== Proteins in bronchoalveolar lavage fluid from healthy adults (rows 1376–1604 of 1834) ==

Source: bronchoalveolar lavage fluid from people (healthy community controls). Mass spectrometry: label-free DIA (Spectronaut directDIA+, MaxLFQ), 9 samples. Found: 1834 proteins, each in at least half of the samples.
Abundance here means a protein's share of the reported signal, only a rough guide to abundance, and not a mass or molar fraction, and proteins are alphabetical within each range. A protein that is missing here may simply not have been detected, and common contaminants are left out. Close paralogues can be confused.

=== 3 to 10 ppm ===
gene,accession,description
AGER,Q15109,Advanced glycosylation end product-specific receptor
ALDH1L1,O75891,Cytosolic 10-formyltetrahydrofolate dehydrogenase
ANG,P03950,Angiogenin
APPL1,Q9UKG1,DCC-interacting protein 13-alpha
ARPIN,Q7Z6K5,Arpin
ATP6V0D1,P61421,V-type proton ATPase subunit d 1
ATP6V1H,Q9UI12,V-type proton ATPase subunit H
B3GNT7,Q8NFL0,"UDP-GlcNAc:betaGal beta-1,3-N-acetylglucosaminyltransferase 7"
B3GNT8,Q7Z7M8,"UDP-GlcNAc:betaGal beta-1,3-N-acetylglucosaminyltransferase 8"
CANT1,Q8WVQ1,Soluble calcium-activated nucleotidase 1
CAPN5,O15484,Calpain-5
CARHSP1,Q9Y2V2,Calcium-regulated heat-stable protein 1
CCT3,P49368,T-complex protein 1 subunit gamma
CCT4,P50991,T-complex protein 1 subunit delta
CD109,Q6YHK3,CD109 antigen
CHI3L2,Q15782,Chitinase-3-like protein 2
CLC,Q05315,Galectin-10
CLINT1,Q14677,Clathrin interactor 1
CNDP1,Q96KN2,Beta-Ala-His dipeptidase
COL6A3,P12111,Collagen alpha-3(VI) chain
COPG1,Q9Y678,Coatomer subunit gamma-1
CORO7,P57737,Coronin-7
CSDE1,O75534,Cold shock domain-containing protein E1
CSNK2B,P67870,Casein kinase II subunit beta
CYFIP1,Q7L576,Cytoplasmic FMR1-interacting protein 1
CYP27A1,Q02318,"Sterol 26-hydroxylase, mitochondrial"
DCPS,Q96C86,m7GpppX diphosphatase
DCTN3,O75935,Dynactin subunit 3
DDX6,P26196,Probable ATP-dependent RNA helicase DDX6
DLD,P09622,"Dihydrolipoyl dehydrogenase, mitochondrial"
DNAJA2,O60884,DnaJ homolog subfamily A member 2
DNAJC3,Q13217,DnaJ homolog subfamily C member 3
DNM2,P50570,Dynamin-2
DTD1,Q8TEA8,D-aminoacyl-tRNA deacylase 1
DYNLT1,P63172,Dynein light chain Tctex-type 1
EFHC1,Q5JVL4,EF-hand domain-containing protein 1
EFNA1,P20827,Ephrin-A1
EIF3F,O00303,Eukaryotic translation initiation factor 3 subunit F
EIF4E,P06730,Eukaryotic translation initiation factor 4E
EPS8L1,Q8TE68,Epidermal growth factor receptor kinase substrate 8-like protein 1
ETHE1,O95571,"Persulfide dioxygenase ETHE1, mitochondrial"
EVPL,Q92817,Envoplakin
FHL1,Q13642,Four and a half LIM domains protein 1
FKBP15,Q5T1M5,FK506-binding protein 15
GART,P22102,Trifunctional purine biosynthetic protein adenosine-3
GFPT1,Q06210,Glutamine--fructose-6-phosphate aminotransferase [isomerizing] 1
GGA1,Q9UJY5,ADP-ribosylation factor-binding protein GGA1
GIMAP4,Q9NUV9,GTPase IMAP family member 4
GLA,P06280,Alpha-galactosidase A
GMDS,O60547,"GDP-mannose 4,6 dehydratase"
GNA13,Q14344,Guanine nucleotide-binding protein subunit alpha-13
GNA14,O95837,Guanine nucleotide-binding protein subunit alpha-14
GNAI1,P63096,Guanine nucleotide-binding protein G(i) subunit alpha-1
GNB4,Q9HAV0,Guanine nucleotide-binding protein subunit beta-4
GPD1L,Q8N335,Glycerol-3-phosphate dehydrogenase 1-like protein
GPM6A,P51674,Neuronal membrane glycoprotein M6-a
GSDMB,Q8TAX9,Gasdermin-B
GSTA2,P09210,Glutathione S-transferase A2
HDLBP,Q00341,Vigilin
HMGB2,P26583,High mobility group protein B2
HNRNPR,O43390,Heterogeneous nuclear ribonucleoprotein R
HNRNPUL2,Q1KMD3,Heterogeneous nuclear ribonucleoprotein U-like protein 2
IGHV3-11,P01762,Immunoglobulin heavy variable 3-11
IGKV1-5,P01602,Immunoglobulin kappa variable 1-5
IMPA2,O14732,Inositol monophosphatase 2
LMAN1,P49257,Protein ERGIC-53
LMNB2,Q03252,Lamin-B2
MAP2K1,Q02750,Dual specificity mitogen-activated protein kinase kinase 1
MBL2,P11226,Mannose-binding protein C
MMP7,P09237,Matrilysin
NAMPT,P43490,Nicotinamide phosphoribosyltransferase
NAP1L4,Q99733,Nucleosome assembly protein 1-like 4
NFKB1,P19838,Nuclear factor NF-kappa-B p105 subunit
NME3,Q13232,Nucleoside diphosphate kinase 3
NT5E,P21589,5'-nucleotidase
NUDCD2,Q8WVJ2,NudC domain-containing protein 2
NUDT9,Q9BW91,"ADP-ribose pyrophosphatase, mitochondrial"
PARP4,Q9UKK3,Protein mono-ADP-ribosyltransferase PARP4
PAXX,Q9BUH6,Protein PAXX
PDCD10,Q9BUL8,Programmed cell death protein 10
PDCD4,Q53EL6,Programmed cell death protein 4
PDCD6,O75340,Programmed cell death protein 6
PFKP,Q01813,"ATP-dependent 6-phosphofructokinase, platelet type"
PLCD1,P51178,"1-phosphatidylinositol 4,5-bisphosphate phosphodiesterase delta-1"
POSTN,Q15063,Periostin
PRKACA,P17612,cAMP-dependent protein kinase catalytic subunit alpha
PRKCD,Q05655,Protein kinase C delta type
PSMC3,P17980,26S proteasome regulatory subunit 6A
PSMC4,P43686,26S proteasome regulatory subunit 6B
PSMD3,O43242,26S proteasome non-ATPase regulatory subunit 3
PTPRE,P23469,Receptor-type tyrosine-protein phosphatase epsilon
PTPRJ,Q12913,Receptor-type tyrosine-protein phosphatase eta
QARS1,P47897,Glutamine--tRNA ligase
QPRT,Q15274,Nicotinate-nucleotide pyrophosphorylase [carboxylating]
RAP2B,P61225,Ras-related protein Rap-2b
RMDN3,Q96TC7,Regulator of microtubule dynamics protein 3
RNASET2,O00584,Ribonuclease T2
RPL30,P62888,Large ribosomal subunit protein eL30
RPN2,P04844,Dolichyl-diphosphooligosaccharide--protein glycosyltransferase subunit 2
RPS16,P62249,Small ribosomal subunit protein uS9
RPS8,P62241,Small ribosomal subunit protein eS8
RRBP1,Q9P2E9,Ribosome-binding protein 1
SASH3,O75995,SAM and SH3 domain-containing protein 3
SEC22B,O75396,Vesicle-trafficking protein SEC22b
SEC24C,P53992,Protein transport protein Sec24C
SEMA4B,Q9NPR2,Semaphorin-4B
SERPINB2,P05120,Plasminogen activator inhibitor 2
SGTA,O43765,Small glutamine-rich tetratricopeptide repeat-containing protein alpha
SIGLEC14,Q08ET2,Sialic acid-binding Ig-like lectin 14
SKAP2,O75563,Src kinase-associated phosphoprotein 2
SLC1A1,P43005,Excitatory amino acid transporter 3
SLK,Q9H2G2,STE20-like serine/threonine-protein kinase
SMAP2,Q8WU79,Stromal membrane-associated protein 2
SPTB,P11277,"Spectrin beta chain, erythrocytic"
SPTBN1,Q01082,"Spectrin beta chain, non-erythrocytic 1"
ST6GALNAC1,Q9NSC7,"Alpha-N-acetylgalactosaminide alpha-2,6-sialyltransferase 1"
STK38,Q15208,Serine/threonine-protein kinase 38
SYAP1,Q96A49,Synapse-associated protein 1
TM9SF3,Q9HD45,Transmembrane 9 superfamily member 3
TMED10,P49755,Transmembrane emp24 domain-containing protein 10
TPP2,P29144,Tripeptidyl-peptidase 2
TREM2,Q9NZC2,Triggering receptor expressed on myeloid cells 2
TST,Q16762,Thiosulfate sulfurtransferase
TSTD1,Q8NFU3,Thiosulfate:glutathione sulfurtransferase
UEVLD,Q8IX04,Ubiquitin-conjugating enzyme E2 variant 3
VPS28,Q9UK41,Vacuolar protein sorting-associated protein 28 homolog
YOD1,Q5VVQ6,Ubiquitin thioesterase OTU1
ZYX,Q15942,Zyxin

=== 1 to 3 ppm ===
symbol,protein id,protein
AASDHPPT,Q9NRN7,L-aminoadipate-semialdehyde dehydrogenase-phosphopantetheinyl transferase
ACADVL,P49748,"Very long-chain specific acyl-CoA dehydrogenase, mitochondrial"
ACOT7,O00154,Cytosolic acyl coenzyme A thioester hydrolase
ADPRH,P54922,ADP-ribosylhydrolase ARH1
ALOX5AP,P20292,Arachidonate 5-lipoxygenase-activating protein
ANP32E,Q9BTT0,Acidic leucine-rich nuclear phosphoprotein 32 family member E
AP2A1,O95782,AP-2 complex subunit alpha-1
ARPC1A,Q92747,Actin-related protein 2/3 complex subunit 1A
ATP13A4,Q4VNC1,Probable cation-transporting ATPase 13A4
ATP5PB,P24539,"ATP synthase peripheral stalk subunit b, mitochondrial"
BASP1,P80723,Brain acid soluble protein 1
CAPRIN1,Q14444,Caprin-1
CAPSL,Q8WWF8,Calcyphosin-like protein
CASP7,P55210,Caspase-7
CBFB,Q13951,Core-binding factor subunit beta
CCDC25,Q86WR0,Coiled-coil domain-containing protein 25
CCT2,P78371,T-complex protein 1 subunit beta
CERT1,Q9Y5P4,Ceramide transfer protein
CHKB,Q9Y259,Choline/ethanolamine kinase
CHL1,O00533,Neural cell adhesion molecule L1-like protein
CLN5,O75503,Bis(monoacylglycero)phosphate synthase CLN5
COPS2,P61201,COP9 signalosome complex subunit 2
COPS4,Q9BT78,COP9 signalosome complex subunit 4
CPA4,Q9UI42,Carboxypeptidase A4
CPQ,Q9Y646,Carboxypeptidase Q
CRLF3,Q8IUI8,Cytokine receptor-like factor 3
CRYL1,Q9Y2S2,Lambda-crystallin homolog
CYC1,P08574,"Cytochrome c1, heme protein, mitochondrial"
DBI,P07108,Acyl-CoA-binding protein
DNAL1,Q4LDG9,Dynein axonemal light chain 1
DYNC1LI1,Q9Y6G9,Cytoplasmic dynein 1 light intermediate chain 1
EEA1,Q15075,Early endosome antigen 1
EIF3G,O75821,Eukaryotic translation initiation factor 3 subunit G
EIF3L,Q9Y262,Eukaryotic translation initiation factor 3 subunit L
ENAH,Q8N8S7,Protein enabled homolog
ENOSF1,Q7L5Y1,Mitochondrial enolase superfamily member 1
EPB41L3,Q9Y2J2,Band 4.1-like protein 3
EPPK1,P58107,Epiplakin
FAM3B,P58499,Protein FAM3B
FH,P07954,"Fumarate hydratase, mitochondrial"
FKBP5,Q13451,Peptidyl-prolyl cis-trans isomerase FKBP5
FUCA2,Q9BTY2,Plasma alpha-L-fucosidase
GALT,P07902,Galactose-1-phosphate uridylyltransferase
GFUS,Q13630,GDP-L-fucose synthase
H3-7,Q5TEC6,Histone H3-7
HGS,O14964,Hepatocyte growth factor-regulated tyrosine kinase substrate
HNRNPH2,P55795,Heterogeneous nuclear ribonucleoprotein H2
HNRNPUL1,Q9BUJ2,Heterogeneous nuclear ribonucleoprotein U-like protein 1
IGLV5-37,A0A075B6J1,Immunoglobulin lambda variable 5-37
IMPDH2,P12268,Inosine-5'-monophosphate dehydrogenase 2
KPNA3,O00505,Importin subunit alpha-4
LRBA,P50851,Lipopolysaccharide-responsive and beige-like anchor protein
LRRC47,Q8N1G4,Leucine-rich repeat-containing protein 47
LYPLAL1,Q5VWZ2,Lysophospholipase-like protein 1
MAP1B,P46821,Microtubule-associated protein 1B
MAPK14,Q16539,Mitogen-activated protein kinase 14
MAPK3,P27361,Mitogen-activated protein kinase 3
MLEC,Q14165,Malectin
MMRN2,Q9H8L6,Multimerin-2
NEU1,Q99519,Sialidase-1
NIBAN1,Q9BZQ8,Protein Niban 1
NUCB1,Q02818,Nucleobindin-1
OGA,O60502,Protein O-GlcNAcase
OSBP,P22059,Oxysterol-binding protein 1
OSGEP,Q9NPF4,tRNA N6-adenosine threonylcarbamoyltransferase
OSMR,Q99650,Oncostatin-M-specific receptor subunit beta
PADI2,Q9Y2J8,Protein-arginine deiminase type-2
PCOLCE,Q15113,Procollagen C-endopeptidase enhancer 1
PDLIM5,Q96HC4,PDZ and LIM domain protein 5
PFDN4,Q9NQP4,Prefoldin subunit 4
PILRA,Q9UKJ1,Paired immunoglobulin-like type 2 receptor alpha
PMVK,Q15126,Phosphomevalonate kinase
PPL,O60437,Periplakin
RAB14,P61106,Ras-related protein Rab-14
RELA,Q04206,Transcription factor p65
RNASE2,P10153,Non-secretory ribonuclease
RPL18,Q07020,Large ribosomal subunit protein eL18
RTN4,Q9NQC3,Reticulon-4
SAP18,O00422,Histone deacetylase complex subunit SAP18
SCCPDH,Q8NBX0,Saccharopine dehydrogenase-like oxidoreductase
SCPEP1,Q9HB40,Retinoid-inducible serine carboxypeptidase
SCRN3,Q0VDG4,Secernin-3
SEPTIN7,Q16181,Septin-7
SF1,Q15637,Splicing factor 1
SF3B3,Q15393,Splicing factor 3B subunit 3
SIAE,Q9HAT2,Sialate O-acetylesterase
SLC25A5,P05141,ADP/ATP translocase 2
SNRPE,P62304,Small nuclear ribonucleoprotein E
SPACA9,Q96E40,Sperm acrosome-associated protein 9
TES,Q9UGI8,Testin
THYN1,Q9P016,Thymocyte nuclear protein 1
TJP2,Q9UDY2,Tight junction protein 2
TRA2B,P62995,Transformer-2 protein homolog beta
TRIM21,P19474,E3 ubiquitin-protein ligase TRIM21
TSPO,P30536,Translocator protein
TTC38,Q5R3I4,Tetratricopeptide repeat protein 38
U2AF2,P26368,Splicing factor U2AF 65 kDa subunit
UGGT1,Q9NYU2,UDP-glucose:glycoprotein glucosyltransferase 1
VAMP8,Q9BV40,Vesicle-associated membrane protein 8
VCAN,P13611,Versican core protein
WASF2,Q9Y6W5,Actin-binding protein WASF2